PF3D7_0409400 (Chaperone protein DnaJ) in Plasmodium falciparum

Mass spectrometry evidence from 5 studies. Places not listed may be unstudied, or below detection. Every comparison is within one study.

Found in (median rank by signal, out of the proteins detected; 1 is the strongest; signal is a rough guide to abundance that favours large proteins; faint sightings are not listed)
• asexual blood stage (Plasmodium falciparum with Homo sapiens)	#1200 of 5900 (1 study)
• gametocytes	#1500 of 4300 (1 study)
• cultured cells	#1700 of 3800 (2 studies, 960 to 2500)
• cultured cells (Plasmodium falciparum with Homo sapiens)	#1500 of 2500 (1 study)

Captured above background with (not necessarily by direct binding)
• histone H2A.Z tail peptide pull-downs from nuclear extract of mixed-stage asexual Plasmodium falciparum 3D7 parasites; H2A.Z heptaacetylated peptide vs unmodified peptide: 3.2× (n=6)